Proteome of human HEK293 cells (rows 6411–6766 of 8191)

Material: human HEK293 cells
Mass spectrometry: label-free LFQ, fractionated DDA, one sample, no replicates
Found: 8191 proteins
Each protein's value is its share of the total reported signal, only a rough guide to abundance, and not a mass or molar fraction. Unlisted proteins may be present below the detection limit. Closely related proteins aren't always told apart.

GORAB (RAB6-interacting golgin): 3.3 ppm; INPP1 (Inositol polyphosphate 1-phosphatase): 3.3 ppm; YAF2 (YY1-associated factor 2): 3.3 ppm; CCDC77 (Coiled-coil domain-containing protein 77): 3.3 ppm; GTF2H5 (General transcription factor IIH subunit 5): 3.3 ppm; FER (Tyrosine-protein kinase Fer): 3.3 ppm; DESI2 (Deubiquitinase DESI2): 3.3 ppm; FTL (Ferritin light chain): 3.3 ppm; MCM9 (DNA helicase MCM9): 3.3 ppm; ZC2HC1A (Zinc finger C2HC domain-containing protein 1A): 3.3 ppm; CFAP410 (Cilia- and flagella-associated protein 410): 3.3 ppm; AIRIM (AFG2-interacting ribosome maturation factor): 3.3 ppm; pk (Protein kinase): 3.3 ppm; RBAK (RB-associated KRAB zinc finger protein): 3.3 ppm; UBE2J2 (Ubiquitin-conjugating enzyme E2 J2): 3.3 ppm; CDCA7 (Cell division cycle-associated protein 7): 3.3 ppm; TMEM63B (Mechanosensitive cation channel TMEM63B): 3.3 ppm.
GATA6 (Transcription factor GATA-6): 3.3 ppm; TRPM7 (Transient receptor potential cation channel subfamily M member 7): 3.3 ppm; FZD6 (Frizzled-6): 3.3 ppm; TAB3 (TGF-beta-activated kinase 1 and MAP3K7-binding protein 3): 3.3 ppm; SPRYD3 (SPRY domain-containing protein 3): 3.3 ppm; CIR1 (Corepressor interacting with RBPJ 1): 3.2 ppm; H7C0C1 (ATP synthase peripheral stalk subunit OSCP, mitochondrial): 3.2 ppm; SH3GL2 (Endophilin-A1): 3.2 ppm; FIG4 (Polyphosphoinositide phosphatase): 3.2 ppm; SLC29A2 (Equilibrative nucleoside transporter 2): 3.2 ppm; TCF7L2 (Transcription factor 7-like 2): 3.2 ppm; ZNF740 (Zinc finger protein 740): 3.2 ppm; FBXL15 (F-box/LRR-repeat protein 15): 3.2 ppm; CST3 (Cystatin-C): 3.2 ppm; ACBD7 (Acyl-CoA-binding domain-containing protein 7): 3.2 ppm; SIVA1 (Apoptosis regulatory protein Siva): 3.2 ppm; MKRN1 (E3 ubiquitin-protein ligase makorin-1): 3.2 ppm.
LMBR1 (Limb region 1 protein homolog): 3.2 ppm; STEAP2 (Metalloreductase STEAP2): 3.2 ppm; TMEM184C (Transmembrane protein 184C): 3.2 ppm; SEC14L1 (SEC14-like protein 1): 3.2 ppm; SNAPC4 (snRNA-activating protein complex subunit 4): 3.2 ppm; TLK1 (Serine/threonine-protein kinase tousled-like 1): 3.2 ppm; MBD4 (Methyl-CpG-binding domain protein 4): 3.2 ppm; MINDY1 (Ubiquitin carboxyl-terminal hydrolase MINDY-1): 3.2 ppm; AFF1 (AF4/FMR2 family member 1): 3.2 ppm; ROR2 (Tyrosine-protein kinase transmembrane receptor ROR2): 3.2 ppm; CYTH2 (Cytohesin-2): 3.2 ppm; KIAA1191 (Putative monooxygenase p33MONOX): 3.2 ppm; UBE3B (Ubiquitin-protein ligase E3B): 3.2 ppm; LPCAT4 (Lysophospholipid acyltransferase LPCAT4): 3.2 ppm; FBXO9 (F-box only protein 9): 3.2 ppm; AKIRIN2 (Akirin-2): 3.2 ppm; ZFYVE26 (Zinc finger FYVE domain-containing protein 26): 3.2 ppm.
IGSF3 (Immunoglobulin superfamily member 3): 3.2 ppm; STK33 (Serine/threonine-protein kinase 33): 3.2 ppm; BLTP2 (Bridge-like lipid transfer protein family member 2): 3.1 ppm; R3HCC1L (Coiled-coil domain-containing protein R3HCC1L): 3.1 ppm; TATDN2 (3'-5' RNA nuclease TATDN2): 3.1 ppm; PPTC7 (Protein phosphatase PTC7 homolog): 3.1 ppm; NFAT5 (Nuclear factor of activated T-cells 5): 3.1 ppm; WDR24 (GATOR2 complex protein WDR24): 3.1 ppm; ARHGAP10 (Rho GTPase-activating protein 10): 3.1 ppm; PCYOX1L (Prenylcysteine oxidase 1-like): 3.1 ppm; NOGOC (Reticulon): 3.1 ppm; ZBTB7A (Zinc finger and BTB domain-containing protein 7A): 3.1 ppm; SREK1IP1 (Protein SREK1IP1): 3.1 ppm; UNC5B (Netrin receptor UNC5B): 3.1 ppm; TNKS (Poly [ADP-ribose] polymerase tankyrase-1): 3.1 ppm; DNAJC25 (DnaJ homolog subfamily C member 25): 3.1 ppm; USP54 (Ubiquitin carboxyl-terminal hydrolase 54): 3.1 ppm.
LRIF1 (Ligand-dependent nuclear receptor-interacting factor 1): 3.1 ppm; TAF3 (Transcription initiation factor TFIID subunit 3): 3.1 ppm; APBA2 (Amyloid-beta A4 precursor protein-binding family A member 2): 3.1 ppm; NHSL3 (NHS-like protein 3): 3.1 ppm; LLGL2 (LLGL scribble cell polarity complex component 2): 3.1 ppm; PIGO (GPI ethanolamine phosphate transferase 3, catalytic subunit): 3.1 ppm; FXYD6 (FXYD domain-containing ion transport regulator 6): 3.1 ppm; PLPP6 (Polyisoprenoid diphosphate/phosphate phosphohydrolase PLPP6): 3.1 ppm; SLC6A11 (Sodium- and chloride-dependent GABA transporter 3): 3.1 ppm; ARRB1 (Beta-arrestin-1): 3.1 ppm; FAM161A (Protein FAM161A): 3.1 ppm; DHRS13 (Dehydrogenase/reductase SDR family member 13): 3.1 ppm; RBM23 (Probable RNA-binding protein 23): 3.1 ppm; GALNT3 (Polypeptide N-acetylgalactosaminyltransferase 3): 3.1 ppm; B4GALNT3 (Beta-1,4-N-acetylgalactosaminyltransferase 3): 3.1 ppm; MED22 (Mediator of RNA polymerase II transcription subunit 22): 3.1 ppm; ZIC2 (Zinc finger protein ZIC 2): 3.1 ppm.
UBE2F (NEDD8-conjugating enzyme UBE2F): 3.1 ppm; RFLNB (Refilin-B): 3.1 ppm; TRAF7 (E3 ubiquitin-protein ligase TRAF7): 3.1 ppm; SLC12A7 (Solute carrier family 12 member 7): 3 ppm; PDLIM2 (PDZ and LIM domain protein 2): 3 ppm; SPTY2D1 (Protein SPT2 homolog): 3 ppm; SS18L1 (Calcium-responsive transactivator): 3 ppm; CADM4 (Cell adhesion molecule 4): 3 ppm; SSH3 (Protein phosphatase Slingshot homolog 3): 3 ppm; ZNHIT1 (Zinc finger HIT domain-containing protein 1): 3 ppm; BRCA2 (Truncated breast and ovarian cancer susceptibility protein 2): 3 ppm; ARFRP1 (ADP-ribosylation factor-related protein 1): 3 ppm; KCNAB2 (Voltage-gated potassium channel subunit beta-2): 3 ppm; PCGF2 (Polycomb group RING finger protein 2): 3 ppm; MTHFR (Methylenetetrahydrofolate reductase (NADPH)): 3 ppm; LIMD2 (LIM domain-containing protein 2): 3 ppm; MED31 (Mediator of RNA polymerase II transcription subunit 31): 3 ppm.
PARP4 (Protein mono-ADP-ribosyltransferase PARP4): 3 ppm; SESTD1 (SEC14 domain and spectrin repeat-containing protein 1): 3 ppm; SLC7A6 (Y+L amino acid transporter 2): 3 ppm; MAFK (Transcription factor MafK): 3 ppm; WBP4 (WW domain-binding protein 4): 3 ppm; KYAT1 (Kynurenine--oxoglutarate transaminase 1): 3 ppm; ADIPOR2 (Adiponectin receptor protein 2): 3 ppm; ZNF507 (Zinc finger protein 507): 3 ppm; TMPPE (Transmembrane protein with metallophosphoesterase domain): 3 ppm; DOP1A (Protein DOP1A): 3 ppm; DFFB (DNA fragmentation factor subunit beta): 3 ppm; A0A2R8Y611: 3 ppm; ATF2 (Cyclic AMP-dependent transcription factor ATF-2): 3 ppm; DNLZ (DNL-type zinc finger protein): 3 ppm; ABRACL (Costars family protein ABRACL): 3 ppm; KPNA5 (Importin subunit alpha-6): 3 ppm; LRP8 (Low-density lipoprotein receptor-related protein 8): 3 ppm.
UBIAD1 (UbiA prenyltransferase domain-containing protein 1): 3 ppm; B4GALT1 (Beta-1,4-galactosyltransferase 1): 3 ppm; SLX4 (Structure-specific endonuclease subunit SLX4): 3 ppm; ENO3 (Beta-enolase): 3 ppm; UMOD (Uromodulin): 3 ppm; FBXO46 (F-box only protein 46): 3 ppm; DCTN5 (Dynactin subunit 5): 2.9 ppm; TMEM94 (Transmembrane protein 94): 2.9 ppm; GET1 (Guided entry of tail-anchored proteins factor 1): 2.9 ppm; SDC1 (Syndecan-1): 2.9 ppm; CLDND1 (Claudin domain-containing protein 1): 2.9 ppm; REEP6 (Receptor expression-enhancing protein 6): 2.9 ppm; TIAM1 (Rho guanine nucleotide exchange factor TIAM1): 2.9 ppm; CTNNBIP1 (Beta-catenin-interacting protein 1): 2.9 ppm; KANSL2 (KAT8 regulatory NSL complex subunit 2): 2.9 ppm; RPP14 (Ribonuclease P protein subunit p14): 2.9 ppm; PLEKHO2 (Pleckstrin homology domain-containing family O member 2): 2.9 ppm.
BAP1 (Ubiquitin carboxyl-terminal hydrolase BAP1): 2.9 ppm; OXLD1 (Oxidoreductase-like domain-containing protein 1): 2.9 ppm; BAZ2B (Bromodomain adjacent to zinc finger domain protein 2B): 2.9 ppm; SNX14 (Sorting nexin-14): 2.9 ppm; SLC6A9 (Sodium- and chloride-dependent glycine transporter 1): 2.9 ppm; NAAA (N-acylethanolamine-hydrolyzing acid amidase): 2.9 ppm; SNRNP48 (U11/U12 small nuclear ribonucleoprotein 48 kDa protein): 2.9 ppm; TNFRSF10B (Tumor necrosis factor receptor superfamily member 10B): 2.9 ppm; POMGNT2 (Protein O-linked-mannose beta-1,4-N-acetylglucosaminyltransferase 2): 2.9 ppm; PYROXD1 (Pyridine nucleotide-disulfide oxidoreductase domain-containing protein 1): 2.9 ppm; UPRT (Uracil phosphoribosyltransferase homolog): 2.9 ppm; PTCD2 (Pentatricopeptide repeat-containing protein 2, mitochondrial): 2.9 ppm; TLE4 (Transducin-like enhancer protein 4): 2.9 ppm; LAMB2 (Laminin subunit beta-2): 2.9 ppm; CASKIN2 (Caskin-2): 2.9 ppm; CD109 (CD109 antigen): 2.9 ppm; USP30 (Ubiquitin carboxyl-terminal hydrolase 30): 2.9 ppm.
R3HDM2 (R3H domain-containing protein 2): 2.9 ppm; ABHD6 (Monoacylglycerol lipase ABHD6): 2.9 ppm; BCORL1 (BCL-6 corepressor-like protein 1): 2.9 ppm; NUS1 (Dehydrodolichyl diphosphate synthase complex subunit NUS1): 2.9 ppm; PIAS4 (E3 SUMO-protein ligase PIAS4): 2.9 ppm; B4E2V3 (non-specific serine/threonine protein kinase): 2.9 ppm; CARD8 (Caspase recruitment domain-containing protein 8): 2.9 ppm; C1orf21 (Uncharacterized protein C1orf21): 2.9 ppm; ZNF217 (Zinc finger protein 217): 2.9 ppm; CORO2B (Coronin-2B): 2.9 ppm; SMUG1 (Single-strand selective monofunctional uracil DNA glycosylase): 2.9 ppm; ZNF195 (Zinc finger protein 195): 2.9 ppm; GPR180 (Integral membrane protein GPR180): 2.9 ppm; TTC3 (E3 ubiquitin-protein ligase TTC3): 2.9 ppm; SKA2 (Spindle and kinetochore-associated protein 2): 2.9 ppm; SLC25A40 (Mitochondrial glutathione transporter SLC25A40): 2.9 ppm; TERF1 (Telomeric repeat-binding factor 1): 2.9 ppm.
CYLD (Ubiquitin carboxyl-terminal hydrolase CYLD): 2.9 ppm; RAB3B (Ras-related protein Rab-3B): 2.9 ppm; TMEM126B (Complex I assembly factor TMEM126B, mitochondrial): 2.8 ppm; RAB29 (Ras-related protein Rab-7L1): 2.8 ppm; SUMF1 (Formylglycine-generating enzyme): 2.8 ppm; KMT5A (N-lysine methyltransferase KMT5A): 2.8 ppm; DNAJB14 (DnaJ homolog subfamily B member 14): 2.8 ppm; TMEM63A (Mechanosensitive cation channel TMEM63A): 2.8 ppm; SESN3 (Sestrin-3): 2.8 ppm; CEP72 (Centrosomal protein of 72 kDa): 2.8 ppm; BTN2A1/BTN2A2 (Butyrophilin subfamily 2 member A1): 2.8 ppm; VPS37C (Vacuolar protein sorting-associated protein 37C): 2.8 ppm; APOD (Apolipoprotein D): 2.8 ppm; SHROOM2 (Protein Shroom2): 2.8 ppm; UNC93B1 (Protein unc-93 homolog B1): 2.8 ppm; DYNC2I1 (Cytoplasmic dynein 2 intermediate chain 1): 2.8 ppm; TMEM135 (Transmembrane protein 135): 2.8 ppm.
ZCCHC4 (rRNA N(6)-adenosine-methyltransferase ZCCHC4): 2.8 ppm; UBTD2 (Ubiquitin domain-containing protein 2): 2.8 ppm; TRAF3 (TNF receptor-associated factor 3): 2.8 ppm; SPPL2A (Signal peptide peptidase-like 2A): 2.8 ppm; ZNF608 (Zinc finger protein 608): 2.8 ppm; MSRA (Mitochondrial peptide methionine sulfoxide reductase): 2.8 ppm; NFATC1 (Nuclear factor of activated T-cells, cytoplasmic 1): 2.8 ppm; KIF16B (Kinesin-like protein KIF16B): 2.8 ppm; NOTCH1 (Neurogenic locus notch homolog protein 1): 2.8 ppm; ELOVL7 (Very long chain fatty acid elongase 7): 2.8 ppm; NFATC3 (Nuclear factor of activated T-cells, cytoplasmic 3): 2.8 ppm; SLIT2 (Slit homolog 2 protein): 2.8 ppm; DSC3 (Desmocollin-3): 2.8 ppm; SLC20A2 (Sodium-dependent phosphate transporter 2): 2.8 ppm; CASP10 (Caspase-10): 2.8 ppm; EFNB1 (Ephrin-B1): 2.8 ppm; RTKN (Rhotekin): 2.8 ppm.
SUV39H1 (Histone-lysine N-methyltransferase SUV39H1): 2.8 ppm; DYNC2I2 (Cytoplasmic dynein 2 intermediate chain 2): 2.8 ppm; DTWD2 (tRNA-uridine aminocarboxypropyltransferase 2): 2.8 ppm; ALG14 (UDP-N-acetylglucosamine transferase subunit ALG14): 2.8 ppm; FAM3A (Protein FAM3A): 2.8 ppm; MAPT (Microtubule-associated protein tau): 2.8 ppm; FDX2 (Ferredoxin-2, mitochondrial): 2.8 ppm; DPYD (Dihydropyrimidine dehydrogenase [NADP(+)]): 2.8 ppm; PBLD (Phenazine biosynthesis-like domain-containing protein): 2.8 ppm; RASA3 (Ras GTPase-activating protein 3): 2.7 ppm; SMARCD3 (SWI/SNF-related matrix-associated actin-dependent regulator of chromatin subfamily D member 3): 2.7 ppm; DOCK4 (Dedicator of cytokinesis protein 4): 2.7 ppm; MED13L (Mediator of RNA polymerase II transcription subunit 13-like): 2.7 ppm; WASH6P (WAS protein family homolog 6): 2.7 ppm; CEP170B (Centrosomal protein of 170 kDa protein B): 2.7 ppm; UBE2Q2 (Ubiquitin-conjugating enzyme E2 Q2): 2.7 ppm; CRACR2A (EF-hand calcium-binding domain-containing protein 4B): 2.7 ppm.
ACT (Actin-like protein): 2.7 ppm; TMEM237 (Transmembrane protein 237): 2.7 ppm; ALX1 (ALX homeobox protein 1): 2.7 ppm; ZBTB9 (Zinc finger and BTB domain-containing protein 9): 2.7 ppm; CHST14 (Carbohydrate sulfotransferase 14): 2.7 ppm; TTPAL (Alpha-tocopherol transfer protein-like): 2.7 ppm; ATN1 (Atrophin-1): 2.7 ppm; B3KVU7 (cDNA FLJ41544 fis, clone CERVX2002430, highly similar to Vesicle-associated membrane protein-associated protein B/C): 2.7 ppm; CEP68 (Centrosomal protein of 68 kDa): 2.7 ppm; SLC18B1 (MFS-type transporter SLC18B1): 2.7 ppm; TBC1D25 (TBC1 domain family member 25): 2.7 ppm; CLK1 (Dual specificity protein kinase CLK1): 2.7 ppm; PARD6G (Partitioning defective 6 homolog gamma): 2.7 ppm; SMPD2 (Sphingomyelin phosphodiesterase 2): 2.7 ppm; DPF3 (Zinc finger protein DPF3): 2.7 ppm; WDR20 (WD repeat-containing protein 20): 2.7 ppm; RPAIN (RPA-interacting protein): 2.7 ppm.
CENPQ (Centromere protein Q): 2.7 ppm; GLCCI1 (Glucocorticoid-induced transcript 1 protein): 2.7 ppm; ITPRIPL1 (Inositol 1,4,5-trisphosphate receptor-interacting protein-like 1): 2.7 ppm; NDUFAF5 (Arginine-hydroxylase NDUFAF5, mitochondrial): 2.7 ppm; MAST2 (Microtubule-associated serine/threonine-protein kinase 2): 2.7 ppm; RAB3A (Ras-related protein Rab-3A): 2.7 ppm; LYSMD2 (LysM and putative peptidoglycan-binding domain-containing protein 2): 2.7 ppm; MB21D2 (Nucleotidyltransferase MB21D2): 2.7 ppm; HRNR (Hornerin): 2.7 ppm; APH1A (Gamma-secretase subunit APH-1A): 2.7 ppm; PAAT (ATPase PAAT): 2.7 ppm; RELL1 (RELT-like protein 1): 2.7 ppm; TMEM175 (Endosomal/lysosomal proton channel TMEM175): 2.7 ppm; DCUN1D4 (DCN1-like protein 4): 2.7 ppm; HELB (DNA helicase B): 2.7 ppm; UBAP1 (Ubiquitin-associated protein 1): 2.7 ppm; TBC1D7 (TBC1 domain family member 7): 2.7 ppm.
TIMP1 (Metalloproteinase inhibitor 1): 2.7 ppm; PWWP3A (PWWP domain-containing DNA repair factor 3A): 2.7 ppm; PPP3R1 (Calcineurin subunit B type 1): 2.7 ppm; CAAP1 (Caspase activity and apoptosis inhibitor 1): 2.7 ppm; STXBP6 (Syntaxin-binding protein 6): 2.6 ppm; KBTBD11 (Kelch repeat and BTB domain-containing protein 11): 2.6 ppm; HPS5 (BLOC-2 complex member HPS5): 2.6 ppm; SREBF2 (Sterol regulatory element-binding protein 2): 2.6 ppm; DRAM2 (DNA damage-regulated autophagy modulator protein 2): 2.6 ppm; ZSCAN25 (Zinc finger and SCAN domain-containing protein 25): 2.6 ppm; TP53I11 (Tumor protein p53-inducible protein 11): 2.6 ppm; MUTYH (Adenine DNA glycosylase): 2.6 ppm; C1orf43 (Protein C1orf43): 2.6 ppm; ZRANB3 (DNA annealing helicase and endonuclease ZRANB3): 2.6 ppm; TESC (Calcineurin B homologous protein 3): 2.6 ppm; ERO1B (ERO1-like protein beta): 2.6 ppm; ABITRAM (Protein Abitram): 2.6 ppm.
FSTL1 (Follistatin-related protein 1): 2.6 ppm; NET1 (Neuroepithelial cell-transforming gene 1 protein): 2.6 ppm; MMADHC (Cobalamin trafficking protein CblD): 2.6 ppm; LIAS (Lipoyl synthase, mitochondrial): 2.6 ppm; KCNN4 (Intermediate conductance calcium-activated potassium channel protein 4): 2.6 ppm; SNX33 (Sorting nexin-33): 2.6 ppm; PEDS1 (Plasmanylethanolamine desaturase 1): 2.6 ppm; ZEB2 (Zinc finger E-box-binding homeobox 2): 2.6 ppm; RCAN1 (Calcipressin-1): 2.6 ppm; SFR1 (Swi5-dependent recombination DNA repair protein 1 homolog): 2.6 ppm; GPN2 (GPN-loop GTPase 2): 2.6 ppm; BCL2L2 (Bcl-2-like protein 2): 2.6 ppm; UST (Uronyl 2-sulfotransferase): 2.6 ppm; PARVB (Beta-parvin): 2.6 ppm; KLRG2 (Killer cell lectin-like receptor subfamily G member 2): 2.6 ppm; TDRP (Testis development-related protein): 2.6 ppm; PLA2G15 (Lysosomal phospholipase A and acyltransferase): 2.6 ppm.
SIX1 (Homeobox protein SIX1): 2.6 ppm; TANK (TRAF family member-associated NF-kappa-B activator): 2.6 ppm; PGAP1 (GPI inositol-deacylase): 2.6 ppm; PDZK1/PDZK1P1 (Na(+)/H(+) exchange regulatory cofactor NHE-RF3): 2.6 ppm; SETBP1 (SET-binding protein): 2.6 ppm; HOOK2 (Protein Hook homolog 2): 2.6 ppm; RNF13 (E3 ubiquitin-protein ligase RNF13): 2.6 ppm; CCDC71L (Coiled-coil domain-containing protein 71L): 2.6 ppm; BRWD3 (Bromodomain and WD repeat-containing protein 3): 2.6 ppm; BCL2L1 (Bcl-2-like protein 1): 2.6 ppm; PEX10 (Peroxisome biogenesis factor 10): 2.6 ppm; COA1 (Cytochrome c oxidase assembly factor 1 homolog): 2.6 ppm; PNPLA8 (Calcium-independent phospholipase A2-gamma): 2.6 ppm; ARRDC1 (Arrestin domain-containing protein 1): 2.6 ppm; ID4 (DNA-binding protein inhibitor ID-4): 2.6 ppm; NIPA1 (Magnesium transporter NIPA1): 2.6 ppm; MFAP3 (Microfibril-associated glycoprotein 3): 2.6 ppm.
SH2B1 (SH2B adapter protein 1): 2.6 ppm; GJC1 (Gap junction gamma-1 protein): 2.5 ppm; MED19 (Mediator of RNA polymerase II transcription subunit 19): 2.5 ppm; BBLN (Bublin coiled-coil protein): 2.5 ppm; PJA2 (E3 ubiquitin-protein ligase Praja-2): 2.5 ppm; EFNB2 (Ephrin-B2): 2.5 ppm; RAB27B (Ras-related protein Rab-27B): 2.5 ppm; POT1 (Protection of telomeres protein 1): 2.5 ppm; EPG5 (Ectopic P granules protein 5 homolog): 2.5 ppm; TXNL4B (Thioredoxin-like protein 4B): 2.5 ppm; DGKH (Diacylglycerol kinase eta): 2.5 ppm; AKTIP (AKT-interacting protein): 2.5 ppm; CDT1 (DNA replication factor Cdt1): 2.5 ppm; RHOBTB3 (Rho-related BTB domain-containing protein 3): 2.5 ppm; SLC17A5 (Sialin): 2.5 ppm; FOXRED2 (FAD-dependent oxidoreductase domain-containing protein 2): 2.5 ppm; PKLR (Pyruvate kinase PKLR): 2.5 ppm.
TEP1 (Telomerase protein component 1): 2.5 ppm; CCDC14 (Coiled-coil domain-containing protein 14): 2.5 ppm; TPPP (Tubulin polymerization-promoting protein): 2.5 ppm; HEL-S-31 (non-specific serine/threonine protein kinase): 2.5 ppm; CASP8 (Caspase-8): 2.5 ppm; DCLK1 (Serine/threonine-protein kinase DCLK1): 2.5 ppm; CFAP97 (Cilia- and flagella-associated protein 97): 2.5 ppm; ARHGAP11A (Rho GTPase-activating protein 11A): 2.5 ppm; PTTG1/PTTG2 (Securin): 2.5 ppm; DLX1/DLX6 (Homeobox protein DLX-1): 2.5 ppm; ENTPD5 (Nucleoside diphosphate phosphatase ENTPD5): 2.5 ppm; KRT16 (Keratin, type I cytoskeletal 16): 2.5 ppm; TNRC18 (Trinucleotide repeat-containing gene 18 protein): 2.5 ppm; CCT6B (T-complex protein 1 subunit zeta-2): 2.5 ppm; PRR11 (Proline-rich protein 11): 2.5 ppm; SLC23A2 (Solute carrier family 23 member 2): 2.5 ppm; IFT43 (Intraflagellar transport protein 43 homolog): 2.5 ppm.
SLC25A16 (Solute carrier family 25 member 16): 2.5 ppm; NFKBIA (NF-kappa-B inhibitor alpha): 2.5 ppm; PATJ (InaD-like protein): 2.5 ppm; CAMKK2 (Calcium/calmodulin-dependent protein kinase kinase 2): 2.5 ppm; A0A140VJS7 (Proteasome subunit beta type-5): 2.5 ppm; TMEM168 (Transmembrane protein 168): 2.4 ppm; GID4 (Glucose-induced degradation protein 4 homolog): 2.4 ppm; CNOT4: 2.4 ppm; PPP1R9A (Neurabin-1): 2.4 ppm; GTF3A (Transcription factor IIIA): 2.4 ppm; SHQ1 (Protein SHQ1 homolog): 2.4 ppm; SS18L2 (SS18-like protein 2): 2.4 ppm; ZFP64 (Zinc finger protein 64): 2.4 ppm; BTBD2 (BTB/POZ domain-containing protein 2): 2.4 ppm; VAMP4 (Vesicle-associated membrane protein 4): 2.4 ppm; AMZ2 (Archaemetzincin-2): 2.4 ppm.